## dlst, Dihydrolipoyllysine-residue succinyltransferase component of 2-oxoglutarate dehydrogenase complex, mitochondrial in Xenopus tropicalis

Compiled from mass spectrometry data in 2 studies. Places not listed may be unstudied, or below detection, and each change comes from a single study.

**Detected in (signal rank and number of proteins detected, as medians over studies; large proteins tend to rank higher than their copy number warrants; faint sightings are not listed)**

• toe tip with claw — no. 570 of 2100 (1 study)
• embryo — no. 660 of 1900 (1 study)
• toe tip — no. 800 of 2300 (1 study)
• back skin — no. 840 of 2100 (1 study)

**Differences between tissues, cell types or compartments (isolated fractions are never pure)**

• clawed inner toe tips vs back skin [Xenopus tropicalis]: 1.9-fold higher (n=3)